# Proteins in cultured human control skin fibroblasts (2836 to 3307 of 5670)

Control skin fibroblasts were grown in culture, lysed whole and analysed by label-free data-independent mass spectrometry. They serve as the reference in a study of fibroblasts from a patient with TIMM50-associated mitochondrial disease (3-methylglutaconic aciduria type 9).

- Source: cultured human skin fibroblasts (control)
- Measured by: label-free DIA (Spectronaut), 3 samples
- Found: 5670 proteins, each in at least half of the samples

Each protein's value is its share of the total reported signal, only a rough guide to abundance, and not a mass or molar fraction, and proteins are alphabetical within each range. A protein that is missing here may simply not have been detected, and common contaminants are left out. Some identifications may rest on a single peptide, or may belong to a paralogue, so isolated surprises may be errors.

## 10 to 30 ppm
symbol	accession
AASS	Q9UDR5
ABCB6	Q9NP58
ABCB7	O75027
ABCD1	P33897
ABCF1	Q8NE71
ACAT2	Q9BWD1
ADAM17	P78536
ADGRA2	Q96PE1
AEBP1	Q8IUX7
AFG2A	Q8NB90
AGO3	Q9H9G7
ALDH16A1	Q8IZ83
ALDH7A1	P49419
ALG1	Q9BT22
ALG5	Q9Y673
ALS2	Q96Q42
ANAPC1	Q9H1A4
ANGPTL2	Q9UKU9
ANKHD1	Q8IWZ3
AOX1	Q06278
APBA1	Q02410
APOOL	Q6UXV4
ARAF	P10398
ARFGEF2	Q9Y6D5
ARGLU1	Q9NWB6
ARL6	Q9H0F7
ARMCX2	Q7L311
ASCC2	Q9H1I8
ATG101	Q9BSB4
ATG13	O75143
ATG2B	Q96BY7
ATP11B	Q9Y2G3
ATP13A1	Q9HD20
ATP6V0A2	Q9Y487
AUP1	Q9Y679
AVEN	Q9NQS1
B3GLCT	Q6Y288
BAD	Q92934
BAG6	P46379
BCKDHB	P21953
BCL7C	Q8WUZ0
BID	P55957
BIRC6	Q9NR09
BOLA3	Q53S33
BORCS5	Q969J3
BRAT1	Q6PJG6
BTD	P43251
BZW1	Q7L1Q6
C19orf53	Q9UNZ5
C2orf76	Q3KRA6
C7orf25	Q9BPX7
C8orf33	Q9H7E9
CAMK1	Q14012
CAMLG	P49069
CAP2	P40123
CAPN5	O15484
CASKIN2	Q8WXE0
CCDC90B	Q9GZT6
CCDC92	Q53HC0
CD68	P34810
CDC42EP4	Q9H3Q1
CDK9	P50750
CDKN1A	P38936
CDKN2AIP	Q9NXV6
CDR2L	Q86X02
CEBPZ	Q03701
CELF2	O95319
CHAMP1	Q96JM3
CHCHD1	Q96BP2
CLP1	Q92989
CMTM6	Q9NX76
COBLL1	Q53SF7
COG8	Q96MW5
COL5A1	P20908
COLEC12	Q5KU26
COMMD10	Q9Y6G5
COMMD8	Q9NX08
COX11	Q9Y6N1
COX6B1	P14854
CPNE7	Q9UBL6
CRYL1	Q9Y2S2
CTDNEP1	O95476
CTNNBL1	Q8WYA6
CWC22	Q9HCG8
DAAM2	Q86T65
DAXX	Q9UER7
DCAKD	Q8WVC6
DDX47	Q9H0S4
DDX56	Q9NY93
DEGS1	O15121
DHODH	Q02127
DHX57	Q6P158
DIABLO	Q9NR28
DLG5	Q8TDM6
DNAJA4	Q8WW22
DNAJC5	Q9H3Z4
DOCK1	Q14185
DPCD	Q9BVM2
DPY19L1	Q2PZI1
DRAM2	Q6UX65
DSE	Q9UL01
DTX3L	Q8TDB6
DUSP12	Q9UNI6
DVL2	O14641
DYNLL1	P63167
EDEM3	Q9BZQ6
EEF2K	O00418
EI24	O14681
EIF1AD	Q8N9N8
EIF2B3	Q9NR50
EIF4E2	O60573
ELP4	Q96EB1
EMP3	P54852
EPHB3	P54753
EPS15L1	Q9UBC2
ERC1	Q8IUD2
ERCC2	P18074
EXOG	Q9Y2C4
EXOSC5	Q9NQT4
EXOSC8	Q96B26
FAM136A	Q96C01
FAM20B	O75063
FAM210A	Q96ND0
FAM91A1	Q658Y4
FAR1	Q8WVX9
FAT1	Q14517
FBXL18	Q96ME1
FBXL8	Q96CD0
FBXO17	Q96EF6
FBXO22	Q8NEZ5
FBXO7	Q9Y3I1
FBXO9	Q9UK97
FCGRT	P55899
FDX1	P10109
FEN1	P39748
FIBP	O43427
FKBP15	Q5T1M5
FKBP9	O95302
FN3KRP	Q9HA64
FOXK1	P85037
FRG1	Q14331
FRYL	O94915
FUT11	Q495W5
GABARAPL1	Q9H0R8
GABPA	Q06546
GALE	Q14376
GALK2	Q01415
GAS6	Q14393
GATAD2B	Q8WXI9
GCC1	Q96CN9
GCSH	P23434
GDAP2	Q9NXN4
GDE1	Q9NZC3
GET1	O00258
GFM2	Q969S9
GHDC	Q8N2G8
GLMN	Q92990
GNAS	P63092
GNB1L	Q9BYB4
GNG12	Q9UBI6
GNL2	Q13823
GNPTG	Q9UJJ9
GOLGA7	Q7Z5G4
GOLPH3L	Q9H4A5
GOLT1B	Q9Y3E0
GPC1	P35052
GPHN	Q9NQX3
GSDMD	P57764
GSPT2	Q8IYD1
GTF2H3	Q13889
GTF3C5	Q9Y5Q8
HACD2	Q6Y1H2
HDGFL3	Q9Y3E1
HDHD3	Q9BSH5
HEATR5A	Q86XA9
HIBCH	Q6NVY1
HIKESHI	Q53FT3
HINT3	Q9NQE9
HPCAL1	P37235
HSPA12A	O43301
HSPB2	Q16082
HYPK	Q9NX55
IER3IP1	Q9Y5U9
IGF2BP1	Q9NZI8
INA	Q16352
INPP5A	Q14642
IQGAP3	Q86VI3
IRF9	Q00978
ITFG1	Q8TB96
ITGA8	P53708
ITPK1	Q13572
JMJD8	Q96S16
JMY	Q8N9B5
KCTD5	Q9NXV2
KIAA0930	Q6ICG6
KIF1C	O43896
KIFAP3	Q92845
KLHL22	Q53GT1
KRT18	P05783
KRT19	P08727
KYAT1	Q16773
LARP6	Q9BRS8
LIG3	P49916
LIMD1	Q9UGP4
LLPH	Q9BRT6
LPAR1	Q92633
LTN1	O94822
LUC7L	Q9NQ29
LURAP1L	Q8IV03
LYAR	Q9NX58
LYPLAL1	Q5VWZ2
MACROH2A2	Q9P0M6
MAGED4	Q96JG8
MAN1A1	P33908
MAP2K5	Q13163
MAPRE3	Q9UPY8
MARCHF5	Q9NX47
MBNL2	Q5VZF2
MED16	Q9Y2X0
MEF2D	Q14814
MEX3D	Q86XN8
MFAP4	P55083
MFN2	O95140
MID1	O15344
MPI	P34949
MPV17	P39210
MRPL16	Q9NX20
MRPL21	Q7Z2W9
MRPL49	Q13405
MRPL55	Q7Z7F7
MRPS10	P82664
MRPS12	O15235
MRPS14	O60783
MRPS18B	Q9Y676
MRPS21	P82921
MRPS24	Q96EL2
MRPS30	Q9NP92
MSMO1	Q15800
MSRB2	Q9Y3D2
MT-ND5	P03915
MTCL1	Q9Y4B5
MTIF3	Q9H2K0
MTSS2	Q765P7
MYL6B	P14649
NAA20	P61599
NAA40	Q86UY6
NAPG	Q99747
NAT1	P18440
NBAS	A2RRP1
NDE1	Q9NXR1
NDRG3	Q9UGV2
NDST1	P52848
NDUFA13	Q9P0J0
NDUFA7	O95182
NDUFAF4	Q9P032
NDUFB11	Q9NX14
NEDD4	P46934
NFU1	Q9UMS0
NKRF	O15226
NMRAL1	Q9HBL8
NOC4L	Q9BVI4
NOL11	Q9H8H0
NOP14	P78316
NOP53	Q9NZM5
NRP1	O14786
NSMAF	Q92636
NUBPL	Q8TB37
NUP85	Q9BW27
OCRL	Q01968
OGFR	Q9NZT2
OSBPL11	Q9BXB4
OSBPL2	Q9H1P3
P4HTM	Q9NXG6
PACS1	Q6VY07
PAK1IP1	Q9NWT1
PCCA	P05165
PCYT2	Q99447
PDE1C	Q14123
PDGFD	Q9GZP0
PDS5B	Q9NTI5
PECR	Q9BY49
PHLDA2	Q53GA4
PIGS	Q96S52
PIK3CA	P42336
PIR	O00625
PITPNB	P48739
PITRM1	Q5JRX3
PLA2G4A	P47712
PLCD3	Q8N3E9
PLEKHB2	Q96CS7
PLXNA1	Q9UIW2
PNPLA6	Q8IY17
POLR3A	O14802
PPA2	Q9H2U2
PPAN	Q9NQ55
PPIH	O43447
PPP1R3D	O95685
PPP2R2D	Q66LE6
PPP2R5A	Q15172
PPP2R5D	Q14738
PRKAB1	Q9Y478
PRKD1	Q15139
PRPF31	Q8WWY3
PRPF38A	Q8NAV1
PRTFDC1	Q9NRG1
PSIP1	O75475
PSMD10	O75832
PSMF1	Q92530
PTAR1	Q7Z6K3
PTGIS	Q16647
PTPN11	Q06124
PXDC1	Q5TGL8
QPCTL	Q9NXS2
RAB29	O14966
RAB33B	Q9H082
RAB3IL1	Q8TBN0
RAB4B	P61018
RAB9A	P51151
RABEPK	Q7Z6M1
RABGGTB	P53611
RAC1	P63000
RAMAC	Q9BTL3
RASA2	Q15283
RBBP7	Q16576
RBM15	Q96T37
RBM17	Q96I25
RBM34	P42696
RBM5	P52756
RFLNB	Q8N5W9
RGS19	P49795
RILPL1	Q5EBL4
RINT1	Q6NUQ1
RNF20	Q5VTR2
RO60	P10155
RPIA	P49247
RPL7L1	Q6DKI1
RPP40	O75818
RRAGA	Q7L523
RSL24D1	Q9UHA3
RWDD1	Q9H446
SAE1	Q9UBE0
SAMD4B	Q5PRF9
SCAMP3	O14828
SCARF2	Q96GP6
SCD	O00767
SCPEP1	Q9HB40
SCRN3	Q0VDG4
SDHC	Q99643
SDSL	Q96GA7
SEC23IP	Q9Y6Y8
SELENOK	Q9Y6D0
SELENOO	Q9BVL4
SGPP1	Q9BX95
SHROOM3	Q8TF72
SIN3A	Q96ST3
SLC25A12	O75746
SLC29A1	Q99808
SLC30A6	Q6NXT4
SLC35B3	Q9H1N7
SLC4A1AP	Q9BWU0
SLC7A11	Q9UPY5
SMAD2	Q15796
SMARCE1	Q969G3
SNUPN	O95149
SNX16	P57768
SNX18	Q96RF0
SNX21	Q969T3
SNX29	Q8TEQ0
SNX7	Q9UNH6
SORCS2	Q96PQ0
SPAG7	O75391
SPIN1	Q9Y657
SRCAP	Q6ZRS2
SRGAP2	O75044
SRPRA	P08240
STAG1	Q8WVM7
STK11	Q15831
STMN2	Q93045
SUGT1	Q9Y2Z0
SULF1	Q8IWU6
SUPT6H	Q7KZ85
SYMPK	Q92797
SYNC	Q9H7C4
SYNPO2	Q9UMS6
SYPL1	Q16563
SYT11	Q9BT88
TARS1	P26639
TARS2	Q9BW92
TBC1D20	Q96BZ9
TBC1D8B	Q0IIM8
TELO2	Q9Y4R8
TERF2IP	Q9NYB0
THOC1	Q96FV9
THOC5	Q13769
THOC6	Q86W42
TIMM22	Q9Y584
TLCD3A	Q8TBR7
TMCO3	Q6UWJ1
TMEM115	Q12893
TMEM126A	Q9H061
TMEM131	Q92545
TMEM179B	Q7Z7N9
TMEM260	Q9NX78
TMEM35A	Q53FP2
TMEM41A	Q96HV5
TMSB10	P63313
TOMM40	O96008
TP53BP1	Q12888
TPM2	P07951
TPRKB	Q9Y3C4
TPST2	O60704
TRABD	Q9H4I3
TRIM56	Q9BRZ2
TRIP10	Q15642
TSPAN13	O95857
TSPAN6	O43657
TSPAN9	O75954
TSPYL1	Q9H0U9
TTC27	Q6P3X3
TTC38	Q5R3I4
TTL	Q8NG68
TUBGCP4	Q9UGJ1
UBE2G1	P62253
UBE2G2	P60604
UBE2L6	O14933
UBL4A	P11441
UBR5	O95071
UBTD1	Q9HAC8
UCK2	Q9BZX2
UPP1	Q16831
UQCC2	Q9BRT2
USP34	Q70CQ2
USP47	Q96K76
UTP14A	Q9BVJ6
UTP18	Q9Y5J1
UTP3	Q9NQZ2
UTP6	Q9NYH9
VAMP2	P63027
VANGL1	Q8TAA9
VLDLR	P98155
VMA22	Q96NT0
VPS13C	Q709C8
VPS37B	Q9H9H4
VPS53	Q5VIR6
WASHC4	Q2M389
WBP11	Q9Y2W2
WDR13	Q9H1Z4
WDR33	Q9C0J8
WDR43	Q15061
WDR46	O15213
WDR47	O94967
WDR48	Q8TAF3
WDR70	Q9NW82
WTAP	Q15007
XAB2	Q9HCS7
XPC	Q01831
XPO6	Q96QU8
XRN2	Q9H0D6
YARS2	Q9Y2Z4
YLPM1	P49750
YTHDC2	Q9H6S0
ZC2HC1A	Q96GY0
ZC3H7A	Q8IWR0
ZER1	Q7Z7L7
ZFAND2B	Q8WV99
ZFP36L2	P47974
ZFYVE16	Q7Z3T8
ZNF330	Q9Y3S2
ZNF598	Q86UK7
ZNFX1	Q9P2E3
ZSWIM8	A7E2V4
ZW10	O43264